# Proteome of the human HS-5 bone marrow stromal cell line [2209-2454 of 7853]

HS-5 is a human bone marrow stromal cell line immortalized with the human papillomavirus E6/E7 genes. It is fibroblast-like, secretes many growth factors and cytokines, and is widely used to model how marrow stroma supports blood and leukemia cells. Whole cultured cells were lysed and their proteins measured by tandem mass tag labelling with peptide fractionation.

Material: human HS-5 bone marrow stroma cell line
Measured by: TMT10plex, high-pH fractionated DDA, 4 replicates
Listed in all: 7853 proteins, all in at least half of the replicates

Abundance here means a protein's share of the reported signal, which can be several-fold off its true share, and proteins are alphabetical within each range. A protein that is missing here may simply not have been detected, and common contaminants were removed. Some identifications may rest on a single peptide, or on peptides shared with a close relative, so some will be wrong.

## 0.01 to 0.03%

| Symbol | Protein |
| --- | --- |
| A0A087WSV8 | Nucleobindin 2, isoform CRA_b |
| ABHD14B | Putative protein-lysine deacylase ABHD14B |
| ACAA1 | 3-ketoacyl-CoA thiolase, peroxisomal |
| ACSS2 | Acetyl-coenzyme A synthetase, cytoplasmic |
| ACTR10 | Actin-related protein 10 |
| AKAP8 | A-kinase anchor protein 8 |
| ARFIP1 | Arfaptin-1 |
| ARFIP2 | Arfaptin-2 |
| ARHGEF6 | Rho guanine nucleotide exchange factor 6 |
| ARID1B | AT-rich interactive domain-containing protein 1B |
| ATG16L1 | Autophagy-related protein 16-1 |
| BANF1 | Barrier-to-autointegration factor |
| BCL2L13 | Bcl-2-like protein 13 |
| BPNT1 | 3'(2'),5'-bisphosphate nucleotidase 1 |
| C1GALT1 | Glycoprotein-N-acetylgalactosamine 3-beta-galactosyltransferase 1 |
| C1QBP | Complement component 1 Q subcomponent-binding protein, mitochondrial |
| CAMSAP2 | Calmodulin-regulated spectrin-associated protein 2 |
| CAV2 | Caveolin-2 |
| CCDC6 | Coiled-coil domain-containing protein 6 |
| CDCA2 | Cell division cycle-associated protein 2 |
| CHD1L | Chromodomain-helicase-DNA-binding protein 1-like |
| CHMP2A | Charged multivesicular body protein 2a |
| CMTR1 | Cap-specific mRNA (nucleoside-2'-O-)-methyltransferase 1 |
| COG4 | Conserved oligomeric Golgi complex subunit 4 |
| COG6 | Conserved oligomeric Golgi complex subunit 6 |
| CPS1 | Carbamoyl-phosphate synthase [ammonia], mitochondrial |
| CRYAB | Alpha-crystallin B chain |
| CRYZ | Quinone oxidoreductase |
| CSRP2 | Cysteine and glycine-rich protein 2 |
| CWC22 | Pre-mRNA-splicing factor CWC22 homolog |
| CYRIB | CYFIP-related Rac1 interactor B |
| CZIB | CXXC motif containing zinc binding protein |
| DAD1 | Dolichyl-diphosphooligosaccharide--protein glycosyltransferase subunit DAD1 |
| DAG1 | Dystroglycan 1 |
| DARS2 | Aspartate--tRNA ligase, mitochondrial |
| DCAF13 | DDB1- and CUL4-associated factor 13 |
| DDB2 | DNA damage-binding protein 2 |
| DDX56 | Probable ATP-dependent RNA helicase DDX56 |
| DENND4C | DENN domain-containing protein 4C |
| DHFR | Dihydrofolate reductase |
| DIAPH3 | Protein diaphanous homolog 3 |
| DNAJC9 | DnaJ homolog subfamily C member 9 |
| DPP9 | Dipeptidyl peptidase 9 |
| ECHDC1 | Ethylmalonyl-CoA decarboxylase |
| EHBP1 | EH domain-binding protein 1 |
| EMC2 | ER membrane protein complex subunit 2 |
| FAM120B | Constitutive coactivator of peroxisome proliferator-activated receptor gamma |
| FAM50A | Protein FAM50A |
| FECH | Ferrochelatase, mitochondrial |
| FKBP5 | Peptidyl-prolyl cis-trans isomerase FKBP5 |
| FTL | Ferritin light chain |
| G3V599 | Melanoma inhibitory activity protein 2 |
| GALK1 | Galactokinase |
| GATAD2A | Transcriptional repressor p66-alpha |
| GIPC1 | PDZ domain-containing protein GIPC1 |
| GIT2 | ARF GTPase-activating protein GIT2 |
| GLB1 | Beta-galactosidase |
| GLO1 | Lactoylglutathione lyase |
| GMDS | GDP-mannose 4,6 dehydratase |
| GNA11 | Guanine nucleotide-binding protein subunit alpha-11 |
| GNAQ | Guanine nucleotide-binding protein G(q) subunit alpha |
| GNPNAT1 | Glucosamine 6-phosphate N-acetyltransferase |
| GOLGA1 | Golgin subfamily A member 1 |
| GPATCH8 | G patch domain-containing protein 8 |
| HACL1 | 2-hydroxyacyl-CoA lyase 1 |
| HEATR5B | HEAT repeat-containing protein 5B |
| HMGCS1 | Hydroxymethylglutaryl-CoA synthase, cytoplasmic |
| HMGN2 | Non-histone chromosomal protein HMG-17 |
| HMOX1 | Heme oxygenase 1 |
| INPPL1 | Phosphatidylinositol 3,4,5-trisphosphate 5-phosphatase 2 |
| IREB2 | Iron-responsive element-binding protein 2 |
| IVL | Involucrin |
| KCTD12 | BTB/POZ domain-containing protein KCTD12 |
| LEMD2 | LEM domain-containing protein 2 |
| LIG3 | DNA ligase 3 |
| LOX | Protein-lysine 6-oxidase |
| MAN2B2 | Alpha-mannosidase |
| MAPK3 | Mitogen-activated protein kinase 3 |
| MDC1 | Mediator of DNA damage checkpoint protein 1 |
| MED17 | Mediator of RNA polymerase II transcription subunit 17 |
| MESD | LRP chaperone MESD |
| METAP1 | Methionine aminopeptidase 1 |
| METTL14 | N(6)-adenosine-methyltransferase non-catalytic subunit METTL14 |
| MGAT1 | Alpha-1,3-mannosyl-glycoprotein 2-beta-N-acetylglucosaminyltransferase |
| MLH1 | DNA mismatch repair protein Mlh1 |
| MRI1 | Methylthioribose-1-phosphate isomerase |
| MRPL22 | 39S ribosomal protein L22, mitochondrial |
| MRPL37 | Large ribosomal subunit protein mL37 |
| MRPL45 | 39S ribosomal protein L45, mitochondrial |
| MRPS2 | Small ribosomal subunit protein uS2m |
| MRPS22 | 28S ribosomal protein S22, mitochondrial |
| MTPN | Myotrophin |
| MTR | Methionine synthase |
| NAA35 | N-alpha-acetyltransferase 35, NatC auxiliary subunit |
| NAV1 | Neuron navigator 1 |
| NCK1 | SH2/SH3 adapter protein NCK1 |
| NDRG1 | Protein NDRG1 |
| NDUFAF2 | NADH dehydrogenase [ubiquinone] 1 alpha subcomplex assembly factor 2 |
| NDUFV2 | NADH dehydrogenase [ubiquinone] flavoprotein 2, mitochondrial |
| NISCH | Nischarin |
| NOB1 | RNA-binding protein NOB1 |
| NOP53 | Ribosome biogenesis protein NOP53 |
| NPTN | Neuroplastin |
| NR3C1 | Glucocorticoid receptor |
| NUP85 | Nuclear pore complex protein Nup85 |
| OTUB1 | Ubiquitin thioesterase OTUB1 |
| OTULIN | Ubiquitin thioesterase otulin |
| OXSR1 | Serine/threonine-protein kinase OSR1 |
| PAFAH1B2 | Platelet-activating factor acetylhydrolase IB subunit alpha2 |
| PAPOLA | Poly(A) polymerase alpha |
| PCID2 | PCI domain-containing protein 2 |
| PDCD5 | Programmed cell death protein 5 |
| PGAM5 | Serine/threonine-protein phosphatase PGAM5, mitochondrial |
| PGP | Glycerol-3-phosphate phosphatase |
| PIP4K2C | Phosphatidylinositol 5-phosphate 4-kinase type-2 gamma |
| PITHD1 | PITH domain-containing protein 1 |
| PLA2G4A | Cytosolic phospholipase A2 |
| PLPP3 | Phospholipid phosphatase 3 |
| PMVK | Phosphomevalonate kinase |
| POGZ | Pogo transposable element with ZNF domain |
| POLA2 | DNA polymerase alpha subunit B |
| PPIL4 | Peptidyl-prolyl cis-trans isomerase-like 4 |
| PPP6R3 | Serine/threonine-protein phosphatase 6 regulatory subunit 3 |
| PRKACB | cAMP-dependent protein kinase catalytic subunit beta |
| PRPSAP2 | Phosphoribosyl pyrophosphate synthase-associated protein 2 |
| PSMB4 | Proteasome subunit beta type-4 |
| PSMB6 | Proteasome subunit beta type-6 |
| PSMB8 | Proteasome subunit beta type-8 |
| PTMS | Parathymosin |
| PTPN14 | Tyrosine-protein phosphatase non-receptor type 14 |
| PTTG1IP | Pituitary tumor-transforming gene 1 protein-interacting protein |
| RBM22 | Pre-mRNA-splicing factor RBM22 |
| RBM34 | RNA-binding protein 34 |
| RIGI | Antiviral innate immune response receptor RIG-I |
| RP2 | Protein XRP2 |
| RPL38 | Large ribosomal subunit protein eL38 |
| RRP1 | Ribosomal RNA processing protein 1 homolog A |
| RRP1B | Ribosomal RNA processing protein 1 homolog B |
| S100A10 | Protein S100-A10 |
| SAMHD1 | Deoxynucleoside triphosphate triphosphohydrolase SAMHD1 |
| SCCPDH | Saccharopine dehydrogenase-like oxidoreductase |
| SCPEP1 | Retinoid-inducible serine carboxypeptidase |
| SEPT11 | Septin-11 |
| SMARCA1 | Probable global transcription activator SNF2L1 |
| SMG8 | Nonsense-mediated mRNA decay factor SMG8 |
| SNRNP40 | U5 small nuclear ribonucleoprotein 40 kDa protein |
| SNU13 | NHP2-like protein 1 |
| SNX3 | Sorting nexin-3 |
| SRP19 | Signal recognition particle 19 kDa protein |
| STAMBP | STAM-binding protein |
| STK39 | STE20/SPS1-related proline-alanine-rich protein kinase |
| SYNJ2BP | Protein SYNJ2BP-COX16 |
| TAOK1 | Serine/threonine-protein kinase TAO1 |
| TBC1D10B | TBC1 domain family member 10B |
| TBC1D13 | TBC1 domain family member 13 |
| TCEAL3 | Transcription elongation factor A protein-like 3 |
| THOC1 | THO complex subunit 1 |
| THYN1 | Thymocyte nuclear protein 1 |
| TIAL1 | Nucleolysin TIAR |
| TMEM63B | Mechanosensitive cation channel TMEM63B |
| TOLLIP | Toll-interacting protein |
| TPMT | Thiopurine S-methyltransferase |
| TRIP6 | Thyroid receptor-interacting protein 6 |
| TRPV2 | Transient receptor potential cation channel subfamily V member 2 |
| TTLL12 | Tubulin--tyrosine ligase-like protein 12 |
| TXNDC12 | Thioredoxin domain-containing protein 12 |
| UBE2K | Ubiquitin-conjugating enzyme E2 K |
| UQCRFS1 | Cytochrome b-c1 complex subunit Rieske, mitochondrial |
| UROD | Uroporphyrinogen decarboxylase |
| USP4 | Ubiquitin carboxyl-terminal hydrolase 4 |
| VAV2 | Guanine nucleotide exchange factor VAV2 |
| VCPIP1 | Deubiquitinating protein VCPIP1 |
| VPS26B | Vacuolar protein sorting-associated protein 26B |
| VPS4B | Vacuolar protein sorting-associated protein 4B |
| VPS50 | Syndetin |
| VTA1 | Chromosome 6 open reading frame 55, isoform CRA_b |
| WDR6 | WD repeat-containing protein 6 |
| WDR75 | WD repeat-containing protein 75 |
| YTHDC1 | YTH domain-containing protein 1 |
| ZC3H14 | Zinc finger CCCH domain-containing protein 14 |
| ZMYM4 | Zinc finger MYM-type protein 4 |

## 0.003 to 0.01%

| Gene name | Description |
| --- | --- |
| ABCF3 | ATP-binding cassette sub-family F member 3 |
| AGL | Glycogen debranching enzyme |
| AK1 | Adenylate kinase isoenzyme 1 |
| AK9 | Adenylate kinase 9 |
| ARHGEF12 | Rho guanine nucleotide exchange factor 12 |
| ASCC1 | Activating signal cointegrator 1 complex subunit 1 |
| ATAD3A | ATPase family AAA domain-containing protein 3A |
| ATP5ME | ATP synthase F(0) complex subunit e, mitochondrial |
| ATR | Serine/threonine-protein kinase ATR |
| BCAT1 | Branched-chain-amino-acid aminotransferase, cytosolic |
| BDH2 | Dehydrogenase/reductase SDR family member 6 |
| CDK13 | Cyclin-dependent kinase 13 |
| CERCAM | Inactive glycosyltransferase 25 family member 3 |
| CMSS1 | Protein CMSS1 |
| CNOT2 | CCR4-NOT transcription complex subunit 2 |
| CNTNAP1 | Contactin-associated protein 1 |
| CYP51A1 | Lanosterol 14-alpha demethylase |
| DCAF1 | DDB1- and CUL4-associated factor 1 |
| DUT | Deoxyuridine 5'-triphosphate nucleotidohydrolase, mitochondrial |
| E9PSI1 | Transmembrane 9 superfamily member |
| EHMT1 | Histone-lysine N-methyltransferase EHMT1 |
| EXOC6B | Exocyst complex component 6B |
| FAHD1 | Oxaloacetate tautomerase FAHD1, mitochondrial |
| GLMN | Glomulin |
| GNL3L | Guanine nucleotide-binding protein-like 3-like protein |
| HEBP2 | Heme-binding protein 2 |
| HELLS | Helicase, lymphoid-specific, isoform CRA_b |
| IPO11 | Importin-11 |
| KDM3B | Lysine-specific demethylase 3B |
| KPNA3 | Importin subunit alpha-4 |
| KPNA6 | Importin subunit alpha-7 |
| LAS1L | Ribosomal biogenesis protein LAS1L |
| LGALS3 | Galectin-3 |
| MAN1A1 | Mannosyl-oligosaccharide 1,2-alpha-mannosidase IA |
| MAPK14 | Mitogen-activated protein kinase 14 |
| MOB1B | MOB kinase activator 1B |
| MPDZ | Multiple PDZ domain protein |
| MRPL24 | Large ribosomal subunit protein uL24m |
| NCAPG2 | Condensin-2 complex subunit G2 |
| NFS1 | Cysteine desulfurase |
| NUTF2 | Nuclear transport factor 2 |
| PCK2 | Phosphoenolpyruvate carboxykinase |
| PI4KA | Phosphatidylinositol 4-kinase alpha |
| POGLUT1 | Protein O-glucosyltransferase 1 |
| POLR1E | DNA-directed RNA polymerase I subunit RPA49 |
| PPFIA1 | Liprin-alpha-1 |
| PPIP5K2 | Inositol hexakisphosphate and diphosphoinositol-pentakisphosphate kinase 2 |
| PPOX | Protoporphyrinogen oxidase |
| QKI | KH domain-containing RNA-binding protein QKI |
| QTRT1 | Queuine tRNA-ribosyltransferase catalytic subunit 1 |
| RABGEF1 | Rab5 GDP/GTP exchange factor |
| RAD21 | Double-strand-break repair protein rad21 homolog |
| RLIG1 | RNA ligase 1 |
| SBF1 | Myotubularin-related protein 5 |
| SDF2L1 | Stromal cell-derived factor 2-like protein 1 |
| SEPT8 | Septin-8 |
| SLC27A4 | Long-chain fatty acid transport protein 4 |
| TAP1 | Antigen peptide transporter 1 |
| TIMM50 | Mitochondrial import inner membrane translocase subunit TIM50 |
| UBXN1 | UBX domain-containing protein 1 |
| UHRF1 | E3 ubiquitin-protein ligase UHRF1 |
| UPF3B | Regulator of nonsense transcripts 3B |
| XPO6 | Exportin-6 |
| YAP1 | Transcriptional coactivator YAP1 |
| ZC3H11A | Zinc finger CCCH domain-containing protein 11A |